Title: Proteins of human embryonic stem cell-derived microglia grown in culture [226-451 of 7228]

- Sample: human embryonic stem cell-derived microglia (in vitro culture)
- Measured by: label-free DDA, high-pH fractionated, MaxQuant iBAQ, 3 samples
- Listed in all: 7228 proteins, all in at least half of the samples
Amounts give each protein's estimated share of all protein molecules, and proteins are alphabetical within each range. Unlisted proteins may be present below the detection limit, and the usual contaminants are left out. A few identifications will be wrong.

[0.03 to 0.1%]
- ACAA2 (3-ketoacyl-CoA thiolase, mitochondrial)
- ACAT2 (Acetyl-CoA acetyltransferase, cytosolic)
- ACO2 (Aconitate hydratase, mitochondrial)
- ACOT1 (Acyl-coenzyme A thioesterase 1)
- ACTN1 (Alpha-actinin-1)
- AHCY (Adenosylhomocysteinase)
- AIF1 (Allograft inflammatory factor 1)
- AIFM1 (Apoptosis-inducing factor 1, mitochondrial)
- ALOX5AP (Arachidonate 5-lipoxygenase-activating protein)
- ANP32A (Acidic leucine-rich nuclear phosphoprotein 32 family member A)
- ANXA11 (Annexin A11)
- ANXA4 (Annexin A4)
- ANXA6 (Annexin A6)
- APEX1 (DNA repair nuclease/redox regulator APEX1)
- APRT (Adenine phosphoribosyltransferase)
- ARL6IP5 (PRA1 family protein 3)
- ARPC3 (Actin-related protein 2/3 complex subunit 3)
- ASAH1 (Acid ceramidase)
- ATP5F1C (ATP synthase F(1) complex subunit gamma, mitochondrial)
- ATP5MF (ATP synthase F(0) complex subunit f, mitochondrial)
- ATP5MK (ATP synthase F(0) complex subunit k, mitochondrial)
- ATP5PD (ATP synthase peripheral stalk subunit d, mitochondrial)
- ATP5PO (ATP synthase peripheral stalk subunit OSCP, mitochondrial)
- ATP6V1A (V-type proton ATPase catalytic subunit A)
- ATP6V1E1 (V-type proton ATPase subunit E 1)
- B2M (Beta-2-microglobulin)
- BLVRB (Flavin reductase (NADPH))
- C1QBP (Complement component 1 Q subcomponent-binding protein, mitochondrial)
- CACYBP (Calcyclin-binding protein)
- CALU (Calumenin)
- CANX (Calnexin)
- CAPZA2 (F-actin-capping protein subunit alpha-2)
- CCL13 (C-C motif chemokine 13)
- CCT3 (T-complex protein 1 subunit gamma)
- CCT4 (T-complex protein 1 subunit delta)
- CCT6A (T-complex protein 1 subunit zeta)
- CCT8 (T-complex protein 1 subunit theta)
- CD63 (CD63 antigen)
- CDC42 (Cell division control protein 42 homolog)
- COX4I1 (Cytochrome c oxidase subunit 4 isoform 1, mitochondrial)
- COX6C (Cytochrome c oxidase subunit 6C)
- CRABP2 (Cellular retinoic acid-binding protein 2)
- CS (Citrate synthase, mitochondrial)
- CSRP1 (Cysteine and glycine-rich protein 1)
- CTSH (Pro-cathepsin H)
- CTSL (Procathepsin L)
- CYB5R3 (NADH-cytochrome b5 reductase 3)
- CYBB (NADPH oxidase 2)
- CYRIB (CYFIP-related Rac1 interactor B)
- DDT/DDTL (D-dopachrome decarboxylase)
- DDX39B (Spliceosome RNA helicase DDX39B)
- DLD (Dihydrolipoyl dehydrogenase, mitochondrial)
- DNAJC5 (DnaJ homolog subfamily C member 5)
- DPYSL2 (Dihydropyrimidinase-related protein 2)
- DUSP3 (Dual specificity protein phosphatase 3)
- EEF1D (Elongation factor 1-delta)
- EEF1G (Elongation factor 1-gamma)
- EFHD2 (EF-hand domain-containing protein D2)
- EIF2S3/EIF2S3B (Eukaryotic translation initiation factor 2 subunit 3)
- ERP29 (Endoplasmic reticulum resident protein 29)
- ERP44 (Endoplasmic reticulum resident protein 44)
- ETFA (Electron transfer flavoprotein subunit alpha, mitochondrial)
- EVL (Ena/VASP-like protein)
- FBP1 (Fructose-1,6-bisphosphatase 1)
- FCER1G (High affinity immunoglobulin epsilon receptor subunit gamma)
- FUCA1 (Tissue alpha-L-fucosidase)
- G6PD (Glucose-6-phosphate 1-dehydrogenase)
- GLUD1 (Glutamate dehydrogenase 1, mitochondrial)
- GNB1 (Guanine nucleotide-binding protein G(I)/G(S)/G(T) subunit beta-1)
- GNPDA1 (Glucosamine-6-phosphate deaminase 1)
- GOT2 (Aspartate aminotransferase, mitochondrial)
- GPD1 (Glycerol-3-phosphate dehydrogenase [NAD(+)], cytoplasmic)
- GPNMB (Transmembrane glycoprotein NMB)
- GRB2 (Growth factor receptor-bound protein 2)
- GSR (Glutathione reductase, mitochondrial)
- H1-0 (Histone H1.0)
- HADHA (Trifunctional enzyme subunit alpha, mitochondrial)
- HADHB (Trifunctional enzyme subunit beta, mitochondrial)
- HCLS1 (Hematopoietic lineage cell-specific protein)
- HEXA (Beta-hexosaminidase subunit alpha)
- HINT1 (Adenosine 5'-monophosphoramidase HINT1)
- HK3 (Hexokinase-3)
- HM13 (Signal peptide peptidase)
- HMGN2 (Non-histone chromosomal protein HMG-17)
- HNRNPA1/HNRNPA1L2 (Heterogeneous nuclear ribonucleoprotein A1)
- HNRNPA3 (Heterogeneous nuclear ribonucleoprotein A3)
- HNRNPC (Heterogeneous nuclear ribonucleoproteins C1/C2)
- HNRNPD (Heterogeneous nuclear ribonucleoprotein D0)
- HNRNPH1 (Heterogeneous nuclear ribonucleoprotein H)
- HNRNPU (Heterogeneous nuclear ribonucleoprotein U)
- HSPA4 (Heat shock 70 kDa protein 4)
- HSPA6 (Heat shock 70 kDa protein 6)
- HSPA9 (Stress-70 protein, mitochondrial)
- IDH2 (Isocitrate dehydrogenase [NADP], mitochondrial)
- IFITM3 (Interferon-induced transmembrane protein 3)
- ILF2 (Interleukin enhancer-binding factor 2)
- IQGAP1 (Ras GTPase-activating-like protein IQGAP1)
- ISG15 (Ubiquitin-like protein ISG15)
- ITGB2 (Integrin beta-2)
- LAMP1 (Lysosome-associated membrane glycoprotein 1)
- LAMP2 (Lysosome-associated membrane glycoprotein 2)
- LAMTOR1 (Ragulator complex protein LAMTOR1)
- LAMTOR3 (Ragulator complex protein LAMTOR3)
- LGALS9 (Galectin-9)
- LIPA (Lysosomal acid lipase/cholesteryl ester hydrolase)
- LRRC59 (Leucine-rich repeat-containing protein 59)
- LSP1 (Lymphocyte-specific protein 1)
- LTA4H (Leukotriene A-4 hydrolase)
- MAPRE1 (Microtubule-associated protein RP/EB family member 1)
- MARCKS (Myristoylated alanine-rich C-kinase substrate)
- MGST2 (Microsomal glutathione S-transferase 2)
- MT-CO2 (Cytochrome c oxidase subunit 2)
- MTCH2 (Mitochondrial carrier homolog 2)
- MYDGF (Myeloid-derived growth factor)
- MYL12A/MYL12B (Myosin regulatory light chain 12A)
- MYL6 (Myosin light polypeptide 6)
- NAGK (N-acetyl-D-glucosamine kinase)
- NAP1L1 (Nucleosome assembly protein 1-like 1)
- NARS1 (Asparagine--tRNA ligase, cytoplasmic)
- NCL (Nucleolin)
- OSTF1 (Osteoclast-stimulating factor 1)
- P4HB (Protein disulfide-isomerase)
- PA2G4 (Proliferation-associated protein 2G4)
- PCBP1 (Poly(rC)-binding protein 1)
- PDIA4 (Protein disulfide-isomerase A4)
- PDIA6 (Protein disulfide-isomerase A6)
- PDXK (Pyridoxal kinase)
- PFKP (ATP-dependent 6-phosphofructokinase, platelet type)
- PHB1 (Prohibitin 1)
- PHB2 (Prohibitin-2)
- PLIN3 (Perilipin-3)
- PPIF (Peptidyl-prolyl cis-trans isomerase F, mitochondrial)
- PPP1CA (Serine/threonine-protein phosphatase PP1-alpha catalytic subunit)
- PRDX4 (Peroxiredoxin-4)
- PRDX5 (Peroxiredoxin-5, mitochondrial)
- PRKCSH (Glucosidase 2 subunit beta)
- PRPS1 (Ribose-phosphate pyrophosphokinase 1)
- PSMA1 (Proteasome subunit alpha type-1)
- PSMA7 (Proteasome subunit alpha type-7)
- PSME1 (Proteasome activator complex subunit 1)
- PTBP1 (Polypyrimidine tract-binding protein 1)
- PTMS (Parathymosin)
- PTPN6 (Tyrosine-protein phosphatase non-receptor type 6)
- PYGL (Glycogen phosphorylase, liver form)
- RAB10 (Ras-related protein Rab-10)
- RAB11B (Ras-related protein Rab-11B)
- RAB14 (Ras-related protein Rab-14)
- RAB32 (Ras-related protein Rab-32)
- RAB6A (Ras-related protein Rab-6A)
- RANBP1 (Ran-specific GTPase-activating protein)
- REEP5 (Receptor expression-enhancing protein 5)
- RHOG (Rho-related GTP-binding protein RhoG)
- RPL10A (Large ribosomal subunit protein uL1)
- RPL13A (Large ribosomal subunit protein uL13)
- RPL15 (Large ribosomal subunit protein eL15)
- RPL17 (Large ribosomal subunit protein uL22)
- RPL18A (Large ribosomal subunit protein eL20)
- RPL24 (Large ribosomal subunit protein eL24)
- RPL32 (Large ribosomal subunit protein eL32)
- RPL36 (Large ribosomal subunit protein eL36)
- RPL36A (Large ribosomal subunit protein eL42)
- RPL5 (Large ribosomal subunit protein uL18)
- RPL9 (Large ribosomal subunit protein uL6)
- RPN1 (Dolichyl-diphosphooligosaccharide--protein glycosyltransferase subunit 1)
- RPN2 (Dolichyl-diphosphooligosaccharide--protein glycosyltransferase subunit 2)
- RPS10 (Small ribosomal subunit protein eS10)
- RPS12 (Small ribosomal subunit protein eS12)
- RPS13 (Small ribosomal subunit protein uS15)
- RPS21 (Small ribosomal subunit protein eS21)
- RPS27 (Small ribosomal subunit protein eS27)
- RPS27L (Ribosomal protein eS27-like)
- RPS29 (Small ribosomal subunit protein uS14)
- RPS3A (Small ribosomal subunit protein eS1)
- RPS7 (Small ribosomal subunit protein eS7)
- RTN3 (Reticulon-3)
- S100A10 (Protein S100-A10)
- S100A6 (Protein S100-A6)
- SAMHD1 (Deoxynucleoside triphosphate triphosphohydrolase SAMHD1)
- SDCBP (Syntenin-1)
- SEPTIN7 (Septin-7)
- SERPINB1 (Leukocyte elastase inhibitor)
- SET (Protein SET)
- SFN (14-3-3 protein sigma)
- SH3BGRL (Adapter SH3BGRL)
- SLC25A5 (ADP/ATP translocase 2)
- SNCA (Alpha-synuclein)
- SNRPD3 (Small nuclear ribonucleoprotein Sm D3)
- SNX2 (Sorting nexin-2)
- SNX3 (Sorting nexin-3)
- SPCS1 (Signal peptidase complex subunit 1)
- SRSF3 (Serine/arginine-rich splicing factor 3)
- SSR4 (Translocon-associated protein subunit delta)
- ST13/ST13P5 (Hsc70-interacting protein)
- STIP1 (Stress-induced-phosphoprotein 1)
- STMN1 (Stathmin)
- STX7 (Syntaxin-7)
- SUMO3 (Small ubiquitin-related modifier 3)
- TAGLN2 (Transgelin-2)
- TALDO1 (Transaldolase)
- TBCA (Tubulin-specific chaperone A)
- TCP1 (T-complex protein 1 subunit alpha)
- TGFBI (Transforming growth factor-beta-induced protein ig-h3)
- TGM2 (Protein-glutamine gamma-glutamyltransferase 2)
- TIMP3 (Metalloproteinase inhibitor 3)
- TLN1 (Talin-1)
- TMSB10 (Thymosin beta-10)
- TUFM (Elongation factor Tu, mitochondrial)
- UBA1 (Ubiquitin-like modifier-activating enzyme 1)
- UBE2D3/UBE2D2 (Ubiquitin-conjugating enzyme E2 D3)
- UBE2V1 (Ubiquitin-conjugating enzyme E2 variant 1)
- UFM1 (Ubiquitin-fold modifier 1)
- UQCRB (Cytochrome b-c1 complex subunit 7)
- UQCRC1 (Cytochrome b-c1 complex subunit 1, mitochondrial)
- UQCRC2 (Cytochrome b-c1 complex subunit 2, mitochondrial)
- VAMP8 (Vesicle-associated membrane protein 8)
- VAPA (Vesicle-associated membrane protein-associated protein A)
- VASP (Vasodilator-stimulated phosphoprotein)
- VDAC3 (Non-selective voltage-gated ion channel VDAC3)
- VPS29 (Vacuolar protein sorting-associated protein 29)
- VPS35 (Vacuolar protein sorting-associated protein 35)
- WARS1 (Tryptophan--tRNA ligase, cytoplasmic)
- YBX1 (Y-box-binding protein 1)
- YWHAG (14-3-3 protein gamma)
- YWHAH (14-3-3 protein eta)
- YWHAQ (14-3-3 protein theta)
- ZYX (Zyxin)